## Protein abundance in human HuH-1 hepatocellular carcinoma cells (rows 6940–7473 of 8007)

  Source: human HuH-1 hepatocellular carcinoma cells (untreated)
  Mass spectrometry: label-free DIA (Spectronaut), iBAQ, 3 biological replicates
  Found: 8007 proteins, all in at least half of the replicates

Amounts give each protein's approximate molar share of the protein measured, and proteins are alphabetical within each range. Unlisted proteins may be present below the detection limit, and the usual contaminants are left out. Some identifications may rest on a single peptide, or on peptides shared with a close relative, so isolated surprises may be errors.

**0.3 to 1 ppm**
  A8MVJ9, Putative histone PARylation factor 1-like
  ABCA13
  ABL1
  ACOT4
  ACVR1
  AEBP2
  AFG1L
  AFM
  AGAP1
  ALG6
  ALS2
  AMDHD1
  ANAPC11
  ANKRD44
  ANXA9
  AP4B1
  APC
  ARFGEF3
  ARHGAP10
  ARHGAP19
  ARHGAP21
  ARHGEF26
  ARHGEF39
  ARID1A
  ARVCF
  ASPM
  ASXL2
  ATAT1
  ATCAY
  ATG2B
  ATG4A
  ATN1
  ATP2B4
  ATP7A
  ATXN1L
  BACH1
  BARD1
  BCL2L12
  BCL9
  BNIP2
  BRIP1
  BRPF1
  BTBD10
  C4BPA
  CA5B
  CABIN1
  CABLES1
  CAPN9
  CBLB
  CCDC117
  CCDC186
  CCDC88C
  CD109
  CD163L1
  CD40
  CD99
  CDC37L1
  CDHR2
  CDHR5
  CDK14
  CENPE
  CGNL1
  CHCHD7
  CHD3
  CHD9
  CITED2
  CLCN3
  CLDN3
  CLN5
  CNNM2
  CNNM4
  CNST
  COA5
  COL18A1
  CORO1A
  CPAP
  CRACD
  CSNK1E
  CSNK2A3
  CTNNA2
  CUEDC1
  CUL7
  CYLD
  CYP2B6
  CYP2C8
  DAAM1
  DCAF10
  DCAF15
  DCBLD1
  DENND11
  DENND4A
  DENND5A
  DHX32
  DIXDC1
  DLG2
  DMGDH
  DMWD
  DNA2
  DNM3
  DOCK5
  DOLPP1
  DVL1
  DYM
  ECHDC2
  EDEM2
  EIF2AK3
  ELF2
  EMID1
  ENPEP
  ENTR1
  EPC2
  EPHB2
  ESCO2
  F13A1
  FAAP100
  FAM117B
  FAM210B
  FANCG
  FASTK
  FBXO17
  FBXO38
  FBXO5
  FEM1B
  FERMT3
  FIG4
  FIGN
  FILIP1
  FKBP14
  FLT1
  FMNL3
  FNIP2
  FOCAD
  FOXO1
  FRAS1
  FUT11
  GAS2L3
  GBA3
  GCNT3
  GCNT4
  GMEB1
  GOLM1
  GPATCH2
  GPCPD1
  GPN2
  GPRIN1
  GTPBP2
  GZF1
  HACE1
  HASPIN
  HEG1
  HERC1
  HERPUD1
  HID1
  HOOK2
  HSPA12A
  ID3
  INO80
  IRF2BPL
  ITFG2
  JADE2
  JAKMIP2
  KAT2A
  KAT6A
  KBTBD2
  KBTBD6
  KCTD7
  KDM2B
  KDM4B
  KIRREL1
  KLF3
  KLHL12
  KLHL18
  KLHL9
  KMT2D
  KNTC1
  L3MBTL2
  LAMA5
  LAMB2
  LEG1
  LIMD2
  LIMK1
  LIN54
  LMBRD1
  LMTK2
  LOXL2
  LRRC28
  LRRC8D
  LRRC8E
  LRRK2
  MAF1
  MAML1
  MAN2B2
  MAP4K2
  MAP7
  MARCHF6
  MARK1
  MARVELD2
  MATN2
  MCM8
  MCUR1
  MDK
  MED13
  MED26
  MED28
  MELTF
  MERTK
  MEST
  MFSD1
  MFSD3
  MGAT5
  MICAL2
  MITF
  MLX
  MME
  MNT
  MT2A
  MTHFR
  MTMR3
  MTRF1
  MTSS1
  MUC19
  MVB12B
  MYCBP2
  MYEF2
  N4BP2
  NACC2
  NAT9
  NBR1
  NCOR2
  NDUFV3
  NEK1
  NEO1
  NEURL4
  NFATC3
  NIBAN1
  NOSTRIN
  NOTCH2
  NPHP3
  NR2F2
  NRDE2
  NSMAF
  NTAQ1
  NUDT14
  NUFIP1
  NUPR1
  NXF2
  OBI1
  P2RX4
  P4HTM
  PACC1
  PAFAH2
  PAN2
  PANK1
  PCDH9
  PCDHGB4
  PCMTD2
  PCSK5
  PDK2
  PDP2
  PEAK1
  PECAM1
  PHYKPL
  PIBF1
  PIKFYVE
  PKD2
  PKNOX1
  PLA2G4A
  PLEKHG2
  PLPP1
  PLXNA2
  PLXNA3
  PLXND1
  PPFIA3
  PPM1M
  PPP1R16A
  PRAG1
  PRKD3
  PRR11
  PRR14
  PRSS48
  PRXL2B
  PSRC1
  PTPRE
  PTPRG
  PTPRM
  PUSL1
  Q6ZSV7, Putative uncharacterized protein FLJ45177
  R3HCC1L
  RAB15
  RABEP1
  RAD17
  RAD54L2
  RALGAPA1
  RAP2A
  RAPGEF1
  RAPGEF2
  RASSF4
  RAVER2
  RBBP8
  RBM41
  RFXANK
  RGP1
  RGS20
  RHBDD1
  RIT1
  RMDN2
  RND3
  RNF146
  RNF167
  RNF168
  RNF170
  RNF187
  RNPC3
  RWDD2B
  S100A8
  SACS
  SARAF
  SARG
  SAV1
  SDR9C7
  SELENOK
  SEMA3E
  SENP6
  SERAC1
  SERPING1
  SFR1
  SGPP1
  SH2B1
  SH3PXD2A
  SH3TC1
  SKA2
  SLC11A2
  SLC22A3
  SLC25A17
  SLC25A28
  SLC25A35
  SLC25A42
  SLC29A2
  SLC35C1
  SLC38A10
  SLC39A6
  SLC39A9
  SLC6A19
  SLC6A8
  SLFN13
  SLFN14
  SLIT1
  SMPD1
  SNAPC1
  SNAPC4
  SNX14
  SNX19
  SORCS3
  SP110
  SP4
  SP8
  SPACA9
  SPANXB1
  SPG11
  SPHK2
  SPOP
  SPPL2B
  SPRYD3
  SREBF2
  SS18L1
  ST3GAL6
  ST7
  STING1
  STK11
  STK35
  STRADA
  SYNE2
  TAGAP
  TBCEL
  TCTN3
  TEP1
  TEPSIN
  TGFBR3
  TKTL2
  TLCD3A
  TMCO3
  TMCO5A
  TMED3
  TMEM102
  TMEM120B
  TMEM131
  TMEM161A
  TMEM242
  TMEM37
  TMEM62
  TNFAIP2
  TNFAIP8L1
  TNRC18
  TOPAZ1
  TOPORS
  TPST2
  TRAF4
  TRIM15
  TRIM38
  TRMT13
  TSC1
  TSPAN15
  TSPYL2
  TSPYL4
  TTC12
  TTC21B
  TTC31
  TTC33
  TTC7A
  TUBGCP6
  TXNIP
  TYSND1
  TYW1
  UBA7
  UBN1
  UBN2
  UBXN2A
  UGCG
  UGGT2
  ULBP3
  ULK1
  UNC93B1
  UPF3A
  USP37
  USP6NL
  VAMP4
  VPS37B
  VPS54
  VPS8
  VWA1
  WASHC2C
  WDCP
  WDR47
  WIPI1
  WNK2
  WWC1
  WWC2
  YBX2
  ZBED1
  ZBTB1
  ZBTB11
  ZCCHC13
  ZDHHC12
  ZEB2
  ZFC3H1
  ZFYVE1
  ZMIZ1
  ZMYM1
  ZNF106
  ZNF131
  ZNF22
  ZNF277
  ZNF292
  ZNF316
  ZNF320
  ZNF433
  ZNF460
  ZNF574
  ZNF580
  ZNF639
  ZNF644
  ZNF670
  ZNF724
  ZNF770
  ZNF800
  ZNF93
  ZSCAN26

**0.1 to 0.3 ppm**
  ACOX3
  AEN
  ANGEL2
  ARHGAP42
  ARID5B
  ASH1L
  ATRN
  BRD10
  CD5L
  CDK10
  CFAP36
  CLIC6
  COQ10B
  DCP1B
  DCUN1D3
  DLG5
  DPH3
  E2F3
  EME1
  EPHB1
  ETV3
  FAM76A
  FGD6
  GATA6
  GRAMD1A
  HAUS7
  HIVEP3
  HOMER3
  IFIT3
  IPPK
  KIF7
  KLHL42
  LAMB3
  LRP5
  MAGEA11
  MAN2A2
  MIER2
  MRC2
  NEBL
  PAGR1
  PITPNM1
  PLD1
  PNPLA5
  PREX2
  PRMT9
  RANBP6
  RCHY1
  REX1BD
  RNASE4
  SAMD9
  SGO2
  SLC15A1
  SLC38A9
  SLC3A1
  SNRK
  SREK1IP1
  SYNE3
  TEAD4
  TECPR1
  TGFBR1
  THAP4
  THEMIS2
  TTC9
  TUBAL3
  UBOX5
  ZNF516
  ZNF564